# Proximity interactome of HTLV-1 Tax1 genotype a in human Jurkat T-cells (BioID2) (rows 1–251 of 755)

Tax1 is the main oncoprotein of the human retrovirus HTLV-1. It drives viral transcription and strongly activates NF-κB signalling in infected T-cells. Jurkat T-cells transiently expressed Tax1 from genotype a (the reference Japanese variant) fused to the promiscuous biotin ligase BioID2 (BirA*) and were given biotin for 20 hours. Biotinylated neighbours were then captured on streptavidin and compared with pull-downs from cells expressing the ligase alone.

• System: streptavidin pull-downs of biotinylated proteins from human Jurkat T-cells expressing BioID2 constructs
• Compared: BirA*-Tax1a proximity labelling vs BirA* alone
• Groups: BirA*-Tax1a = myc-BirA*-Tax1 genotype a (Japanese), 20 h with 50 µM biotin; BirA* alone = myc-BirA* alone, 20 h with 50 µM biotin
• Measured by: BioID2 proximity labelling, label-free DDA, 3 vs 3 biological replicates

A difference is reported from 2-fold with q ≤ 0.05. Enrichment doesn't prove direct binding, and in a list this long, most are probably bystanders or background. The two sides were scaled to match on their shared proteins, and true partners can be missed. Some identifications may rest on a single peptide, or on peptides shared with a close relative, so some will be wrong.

Of 2841 proteins tested, 755 were enriched.

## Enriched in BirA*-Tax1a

| gene name | protein name | factor | same direction in |
| --- | --- | --- | --- |
| LGALS8 | Galectin-8 | 470× | 3/3 |
| DNTTIP1 | Deoxynucleotidyltransferase terminal-interacting protein 1 | 84× | 3/3 |
| HNRNPLL | Heterogeneous nuclear ribonucleoprotein L-like | 44× | 3/3 |
| CKS1B | Cyclin-dependent kinases regulatory subunit 1 | 41× | 3/3 |
| DSTN | Destrin | 40× | 3/3 |
| DHFR | Dihydrofolate reductase | 40× | 3/3 |
| TMEM131 | Transmembrane protein 131 | 40× | 3/3 |
| POMP | Proteasome maturation protein | 38× | 3/3 |
| TNFAIP3 | Tumor necrosis factor alpha-induced protein 3 | 37× | 3/3 |
| TPT1 | Translationally-controlled tumor protein | 35× | 3/3 |
| PDLIM2 | PDZ and LIM domain protein 2 | 32× | 3/3 |
| TRAFD1 | TRAF-type zinc finger domain-containing protein 1 | 32× | 3/3 |
| ZWINT | Outer kinetochore KNL1 complex subunit ZWINT | 31× | 3/3 |
| JUN | Transcription factor Jun | 30× | 3/3 |
| NMNAT1 | Nicotinamide/nicotinic acid mononucleotide adenylyltransferase 1 | 29× | 3/3 |
| SPATA2 | Spermatogenesis-associated protein 2 | 29× | 3/3 |
| PPIL1 | Peptidyl-prolyl cis-trans isomerase-like 1 | 29× | 3/3 |
| RPS5 | Small ribosomal subunit protein uS7 | 27× | 3/3 |
| WDR25 | WD repeat-containing protein 25 | 27× | 3/3 |
| CENPF | Centromere protein F | 27× | 3/3 |
| WDR45B | WD repeat domain phosphoinositide-interacting protein 3 | 25× | 3/3 |
| RBM14 | RNA-binding protein 14 | 25× | 3/3 |
| SBDS | Ribosome maturation protein SBDS | 24× | 3/3 |
| AURKA | Aurora kinase A | 22× | 3/3 |
| ARNT | Aryl hydrocarbon receptor nuclear translocator | 22× | 3/3 |
| PCLAF | PCNA-associated factor | 22× | 3/3 |
| PDIA6 | Protein disulfide-isomerase A6 | 21× | 3/3 |
| DYNLL1 | Dynein light chain 1, cytoplasmic | 21× | 3/3 |
| RAD54L2 | Helicase ARIP4 | 20× | 3/3 |
| TAX1BP1 | Tax1-binding protein 1 | 20× | 3/3 |
| CENATAC | Centrosomal AT-AC splicing factor | 19× | 3/3 |
| PHB2 | Prohibitin-2 | 18× | 3/3 |
| PRDX5 | Peroxiredoxin-5, mitochondrial | 18× | 3/3 |
| MCM7 | DNA replication licensing factor MCM7 | 18× | 3/3 |
| SQSTM1 | Sequestosome-1 | 18× | 3/3 |
| ZMIZ1 | Zinc finger MIZ domain-containing protein 1 | 18× | 3/3 |
| MLX | Max-like protein X | 17× | 3/3 |
| PFN1 | Profilin-1 | 17× | 3/3 |
| WDR74 | WD repeat-containing protein 74 | 17× | 3/3 |
| ZMIZ2 | Zinc finger MIZ domain-containing protein 2 | 16× | 3/3 |
| NFKB2 | Nuclear factor NF-kappa-B p100 subunit | 16× | 3/3 |
| DNAJA1 | DnaJ homolog subfamily A member 1 | 16× | 3/3 |
| DERPC | Decreased expression in renal and prostate cancer protein | 15× | 3/3 |
| AUNIP | Aurora kinase A- and ninein-interacting protein | 15× | 3/3 |
| RPS4X | Small ribosomal subunit protein eS4, X isoform | 15× | 3/3 |
| RAVER1 | Ribonucleoprotein PTB-binding 1 | 14× | 3/3 |
| DNAJB6 | DnaJ homolog subfamily B member 6 | 14× | 3/3 |
| TCP1 | T-complex protein 1 subunit alpha | 14× | 3/3 |
| GMFG | Glia maturation factor gamma | 14× | 3/3 |
| CEP128 | Centrosomal protein of 128 kDa | 14× | 3/3 |
| NUP35 | Nucleoporin NUP35 | 14× | 3/3 |
| GINS3 | DNA replication complex GINS protein PSF3 | 13× | 3/3 |
| ATN1 | Atrophin-1 | 13× | 3/3 |
| U2AF1 | Splicing factor U2AF 35 kDa subunit | 13× | 3/3 |
| HNRNPA0 | Heterogeneous nuclear ribonucleoprotein A0 | 13× | 3/3 |
| ADRM1 | Proteasomal ubiquitin receptor ADRM1 | 13× | 3/3 |
| TOM1 | Target of Myb1 membrane trafficking protein | 13× | 3/3 |
| SYF2 | Pre-mRNA-splicing factor SYF2 | 13× | 3/3 |
| RNGTT | mRNA-capping enzyme | 13× | 3/3 |
| DTYMK | Thymidylate kinase | 12× | 3/3 |
| RBM4 | RNA-binding protein 4 | 11× | 3/3 |
| NBR1 | Next to BRCA1 gene 1 protein | 11× | 3/3 |
| PARK7 | Parkinson disease protein 7 | 11× | 3/3 |
| PIN1 | Peptidyl-prolyl cis-trans isomerase NIMA-interacting 1 | 11× | 3/3 |
| MSI2 | RNA-binding protein Musashi homolog 2 | 11× | 3/3 |
| ALG13 | UDP-N-acetylglucosamine transferase subunit ALG13 | 11× | 3/3 |
| HDAC7 | Histone deacetylase 7 | 11× | 3/3 |
| FAAP20 | Fanconi anemia core complex-associated protein 20 | 11× | 3/3 |
| UHRF1 | E3 ubiquitin-protein ligase UHRF1 | 11× | 3/3 |
| ETV3 | ETS translocation variant 3 | 11× | 3/3 |
| TANK | TRAF family member-associated NF-kappa-B activator | 11× | 3/3 |
| UTP11 | Probable U3 small nucleolar RNA-associated protein 11 | 11× | 3/3 |
| FAM168A | Protein FAM168A | 11× | 3/3 |
| EIF3I | Eukaryotic translation initiation factor 3 subunit I | 10× | 3/3 |
| EIF4E2 | Eukaryotic translation initiation factor 4E type 2 | 10× | 3/3 |
| RAE1 | mRNA export factor RAE1 | 10× | 3/3 |
| GPBP1L1 | Vasculin-like protein 1 | 10× | 3/3 |
| CDK1 | Cyclin-dependent kinase 1 | 10× | 3/3 |
| UBOX5 | RING finger protein 37 | 10× | 3/3 |
| SLX9 | Ribosome biogenesis protein SLX9 homolog | 9.8× | 3/3 |
| RPS12 | Small ribosomal subunit protein eS12 | 9.7× | 3/3 |
| POLDIP3 | Polymerase delta-interacting protein 3 | 9.6× | 3/3 |
| SORBS3 | Vinexin | 9.5× | 3/3 |
| SRM | Spermidine synthase | 9.5× | 3/3 |
| MIA3 | Transport and Golgi organization protein 1 homolog | 9.3× | 3/3 |
| MYL6 | Myosin light polypeptide 6 | 9.3× | 3/3 |
| BTG1 | Protein BTG1 | 9.2× | 3/3 |
| CRTC2 | CREB-regulated transcription coactivator 2 | 9.1× | 3/3 |
| NDUFA8 | NADH dehydrogenase [ubiquinone] 1 alpha subcomplex subunit 8 | 9× | 3/3 |
| VRK1 | Serine/threonine-protein kinase VRK1 | 9× | 3/3 |
| SKIL | Ski-like protein | 9× | 3/3 |
| PALS2 | Protein PALS2 | 8.9× | 3/3 |
| CHEK1 | Serine/threonine-protein kinase Chk1 | 8.9× | 3/3 |
| PPIL3 | Peptidyl-prolyl cis-trans isomerase-like 3 | 8.9× | 3/3 |
| SDCBP | Syntenin-1 | 8.9× | 3/3 |
| CEP57 | Centrosomal protein of 57 kDa | 8.9× | 3/3 |
| BCAS2 | Pre-mRNA-splicing factor SPF27 | 8.9× | 3/3 |
| HNRNPA2B1 | Heterogeneous nuclear ribonucleoproteins A2/B1 | 8.7× | 3/3 |
| PAN3 | PAN2-PAN3 deadenylation complex subunit PAN3 | 8.6× | 3/3 |
| CDK5 | Cyclin-dependent kinase 5 | 8.4× | 3/3 |
| RBM4B | RNA-binding protein 4B | 8.3× | 3/3 |
| TOX | Thymocyte selection-associated high mobility group box protein TOX | 8.3× | 3/3 |
| CDK9 | Cyclin-dependent kinase 9 | 8.3× | 3/3 |
| APRT | Adenine phosphoribosyltransferase | 8.3× | 3/3 |
| PTBP3 | Polypyrimidine tract-binding protein 3 | 8.3× | 3/3 |
| PLPBP | Pyridoxal phosphate homeostasis protein | 8.2× | 3/3 |
| HNRNPH1 | Heterogeneous nuclear ribonucleoprotein H | 8.2× | 3/3 |
| HAUS8 | HAUS augmin-like complex subunit 8 | 8.1× | 3/3 |
| MAGI3 | Membrane-associated guanylate kinase, WW and PDZ domain-containing protein 3 | 8.1× | 3/3 |
| NUDT1 | Oxidized purine nucleoside triphosphate hydrolase | 8.1× | 3/3 |
| ZMYM5 | Zinc finger MYM-type protein 5 | 8× | 3/3 |
| ZBTB11 | Zinc finger and BTB domain-containing protein 11 | 8× | 3/3 |
| CEP20 | Centrosomal protein 20 | 8× | 3/3 |
| ERC1 | ELKS/Rab6-interacting/CAST family member 1 | 8× | 3/3 |
| SETD5 | Histone-lysine N-methyltransferase SETD5 | 8× | 3/3 |
| CLK3 | Dual specificity protein kinase CLK3 | 7.8× | 3/3 |
| HSP90B1 | Endoplasmin | 7.8× | 3/3 |
| ZC3HAV1L | Zinc finger CCCH-type antiviral protein 1-like | 7.8× | 3/3 |
| DCAF7 | DDB1- and CUL4-associated factor 7 | 7.7× | 3/3 |
| ELAVL1 | ELAV-like protein 1 | 7.6× | 3/3 |
| CCT2 | T-complex protein 1 subunit beta | 7.6× | 3/3 |
| ATP6V1F | V-type proton ATPase subunit F | 7.6× | 3/3 |
| PNRC1 | Proline-rich nuclear receptor coactivator 1 | 7.5× | 3/3 |
| AHDC1 | Transcription factor Gibbin | 7.5× | 3/3 |
| PDLIM1 | PDZ and LIM domain protein 1 | 7.5× | 3/3 |
| NCOA3 | Nuclear receptor coactivator 3 | 7.5× | 3/3 |
| SIRT6 | NAD-dependent protein deacylase sirtuin-6 | 7.4× | 3/3 |
| TIAL1 | Nucleolysin TIAR | 7.4× | 3/3 |
| PSMB2 | Proteasome subunit beta type-2 | 7.3× | 3/3 |
| RPS27 | Small ribosomal subunit protein eS27 | 7.3× | 3/3 |
| BCAP31 | B-cell receptor-associated protein 31 | 7.1× | 3/3 |
| HIRIP3 | HIRA-interacting protein 3 | 7.1× | 3/3 |
| RPS21 | Small ribosomal subunit protein eS21 | 7.1× | 3/3 |
| RBM22 | Pre-mRNA-splicing factor RBM22 | 7.1× | 3/3 |
| GAR1 | H/ACA ribonucleoprotein complex subunit 1 | 7.1× | 3/3 |
| MCM10 | Protein MCM10 homolog | 7× | 3/3 |
| OSTF1 | Osteoclast-stimulating factor 1 | 7× | 3/3 |
| HNRNPH3 | Heterogeneous nuclear ribonucleoprotein H3 | 7× | 3/3 |
| HDAC4 | Histone deacetylase 4 | 6.9× | 3/3 |
| SUMO3 | Small ubiquitin-related modifier 3 | 6.9× | 3/3 |
| EP300 | Histone acetyltransferase p300 | 6.9× | 3/3 |
| NOB1 | RNA-binding protein NOB1 | 6.8× | 3/3 |
| CEP250 | Centrosome-associated protein CEP250 | 6.8× | 3/3 |
| MGMT | Methylated-DNA--protein-cysteine methyltransferase | 6.8× | 3/3 |
| HNRNPH2 | Heterogeneous nuclear ribonucleoprotein H2 | 6.8× | 3/3 |
| SUPT7L | STAGA complex 65 subunit gamma | 6.8× | 3/3 |
| TYMS | Thymidylate synthase | 6.7× | 3/3 |
| CSNK1E | Casein kinase I isoform epsilon | 6.7× | 3/3 |
| NUTF2 | Nuclear transport factor 2 | 6.7× | 3/3 |
| THOC3 | THO complex subunit 3 | 6.7× | 3/3 |
| DNAJA2 | DnaJ homolog subfamily A member 2 | 6.5× | 3/3 |

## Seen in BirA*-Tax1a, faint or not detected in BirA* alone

| gene name | protein name | replicates detected |
| --- | --- | --- |
| SCNM1 | Sodium channel modifier 1 | 3/3 |
| CYCS | Cytochrome c | 3/3 |
| PSMA6 | Proteasome subunit alpha type-6 | 3/3 |
| PDRG1 | p53 and DNA damage-regulated protein 1 | 3/3 |
| DUSP11 | RNA/RNP complex-1-interacting phosphatase | 3/3 |
| MAT2B | Methionine adenosyltransferase 2 subunit beta | 3/3 |
| CARD6 | Caspase recruitment domain-containing protein 6 | 3/3 |
| CKS2 | Cyclin-dependent kinases regulatory subunit 2 | 3/3 |
| SNRPG | Small nuclear ribonucleoprotein G | 3/3 |
| UBXN1 | UBX domain-containing protein 1 | 3/3 |
| ZFP36 | mRNA decay activator protein ZFP36 | 3/3 |
| IP6K2 | Inositol hexakisphosphate kinase 2 | 3/3 |
| DNMT3A | DNA (cytosine-5)-methyltransferase 3A | 3/3 |
| CEP63 | Centrosomal protein of 63 kDa | 3/3 |
| RPS18 | Small ribosomal subunit protein uS13 | 3/3 |
| AKAP8 | A-kinase anchor protein 8 | 3/3 |
| VEZF1 | Vascular endothelial zinc finger 1 | 3/3 |
| ZNF746 | Zinc finger protein 746 | 3/3 |
| DNAJB4 | DnaJ homolog subfamily B member 4 | 3/3 |
| FAM98B | Protein FAM98B | 3/3 |
| RPSA | Small ribosomal subunit protein uS2 | 3/3 |
| ATF3 | Cyclic AMP-dependent transcription factor ATF-3 | 3/3 |
| EID2 | EP300-interacting inhibitor of differentiation 2 | 3/3 |
| PROSER1 | Proline and serine-rich protein 1 | 3/3 |
| PSRC1 | Proline/serine-rich coiled-coil protein 1 | 3/3 |
| TOB2 | Protein Tob2 | 3/3 |
| PSMA2 | Proteasome subunit alpha type-2 | 3/3 |
| LAP3 | Cytosol aminopeptidase | 3/3 |
| MIX23 | Protein MIX23 | 3/3 |
| PSMA1 | Proteasome subunit alpha type-1 | 3/3 |
| LIN7A | Protein lin-7 homolog A | 3/3 |
| SIPA1L2 | Signal-induced proliferation-associated 1-like protein 2 | 3/3 |
| MED10 | Mediator of RNA polymerase II transcription subunit 10 | 3/3 |
| DLD | Dihydrolipoyl dehydrogenase, mitochondrial | 3/3 |
| UBE2D3 | Ubiquitin-conjugating enzyme E2 D3 | 3/3 |
| CCNH | Cyclin-H | 3/3 |
| TDP2 | Tyrosyl-DNA phosphodiesterase 2 | 3/3 |
| KAT5 | Histone acetyltransferase KAT5 | 3/3 |
| HPF1 | Histone PARylation factor 1 | 3/3 |
| QKI | KH domain-containing RNA-binding protein QKI | 3/3 |
| PDCD7 | Programmed cell death protein 7 | 3/3 |
| UBE2W | Ubiquitin-conjugating enzyme E2 W | 3/3 |
| NFYA | Nuclear transcription factor Y subunit alpha | 3/3 |
| PAFAH1B3 | Platelet-activating factor acetylhydrolase IB subunit alpha1 | 3/3 |
| COA7 | Cytochrome c oxidase assembly factor 7 | 3/3 |
| PIN4 | Peptidyl-prolyl cis-trans isomerase NIMA-interacting 4 | 3/3 |
| MIF | Macrophage migration inhibitory factor | 3/3 |
| CASC3 | Protein CASC3 | 3/3 |
| MYEF2 | Myelin expression factor 2 | 3/3 |
| EMC8 | ER membrane protein complex subunit 8 | 3/3 |
| PITPNB | Phosphatidylinositol transfer protein beta isoform | 3/3 |
| ZXDA | Zinc finger X-linked protein ZXDA | 3/3 |
| KANSL2 | KAT8 regulatory NSL complex subunit 2 | 3/3 |
| MZT2B | Mitotic-spindle organizing protein 2B | 3/3 |
| VRK3 | Serine/threonine-protein kinase VRK3 | 3/3 |
| EIF3E | Eukaryotic translation initiation factor 3 subunit E | 3/3 |
| RPA3 | Replication protein A 14 kDa subunit | 3/3 |
| ZMYM6 | Zinc finger MYM-type protein 6 | 3/3 |
| KAT7 | Histone acetyltransferase KAT7 | 3/3 |
| ARID5A | AT-rich interactive domain-containing protein 5A | 3/3 |
| RAD23A | UV excision repair protein RAD23 homolog A | 3/3 |
| NDUFA13 | NADH dehydrogenase [ubiquinone] 1 alpha subcomplex subunit 13 | 3/3 |
| C1orf122 | Uncharacterized protein C1orf122 | 3/3 |
| ZFP36L1 | mRNA decay activator protein ZFP36L1 | 3/3 |
| KDM5B | Lysine-specific demethylase 5B | 3/3 |
| TFE3 | Transcription factor E3 | 3/3 |
| PSMA3 | Proteasome subunit alpha type-3 | 3/3 |
| NDUFB9 | NADH dehydrogenase [ubiquinone] 1 beta subcomplex subunit 9 | 3/3 |
| ZBED3 | Zinc finger BED domain-containing protein 3 | 3/3 |
| ID3 | DNA-binding protein inhibitor ID-3 | 3/3 |
| NUMBL | Numb-like protein | 3/3 |
| MOB3A | MOB kinase activator 3A | 3/3 |
| PDIA4 | Protein disulfide-isomerase A4 | 3/3 |
| LRWD1 | Leucine-rich repeat and WD repeat-containing protein 1 | 3/3 |
| ZBTB2 | Zinc finger and BTB domain-containing protein 2 | 3/3 |
| NDUFA6 | NADH dehydrogenase [ubiquinone] 1 alpha subcomplex subunit 6 | 3/3 |
| BCL10 | B-cell lymphoma/leukemia 10 | 3/3 |
| RAB14 | Ras-related protein Rab-14 | 3/3 |
| SH2D2A | SH2 domain-containing protein 2A | 3/3 |
| KHDRBS3 | KH domain-containing, RNA-binding, signal transduction-associated protein 3 | 3/3 |
| NUF2 | Kinetochore protein Nuf2 | 3/3 |
| ACSL4 | Long-chain-fatty-acid--CoA ligase 4 | 3/3 |
| SMU1 | WD40 repeat-containing protein SMU1 | 3/3 |
| PDHB | Pyruvate dehydrogenase E1 component subunit beta, mitochondrial | 3/3 |
| FAM222B | Protein FAM222B | 3/3 |
| NWD2 | NACHT and WD repeat domain-containing protein 2 | 3/3 |
| EXOSC6 | Exosome complex component MTR3 | 3/3 |
| MRPL43 | Large ribosomal subunit protein mL43 | 3/3 |
| INO80D | INO80 complex subunit D | 3/3 |
| CHTF8 | Chromosome transmission fidelity protein 8 homolog | 3/3 |
| COX19 | Cytochrome c oxidase assembly protein COX19 | 3/3 |
| MAEA | E3 ubiquitin-protein transferase MAEA | 3/3 |
| PCYT1A | Choline-phosphate cytidylyltransferase A | 3/3 |
| TTLL12 | Tubulin--tyrosine ligase-like protein 12 | 3/3 |
| MARCHF7 | E3 ubiquitin-protein ligase MARCHF7 | 3/3 |
| KDM6B | Lysine-specific demethylase 6B | 3/3 |
| UBE2S | Ubiquitin-conjugating enzyme E2 S | 3/3 |
| BUB3 | Mitotic checkpoint protein BUB3 | 3/3 |
| ITPA | Inosine triphosphate pyrophosphatase | 3/3 |
| C8orf33 | UPF0488 protein C8orf33 | 3/3 |

Several regulators of NF-κB signalling rank among the strongest enrichments, including the deubiquitinase TNFAIP3 (A20), the E3 ligase PDLIM2, SPATA2 and TRAFD1, alongside galectin-8 at the top. Tax also switches on NF-κB and AP-1 target genes such as TNFAIP3 and JUN, so part of their enrichment may come from higher expression and not from proximity alone.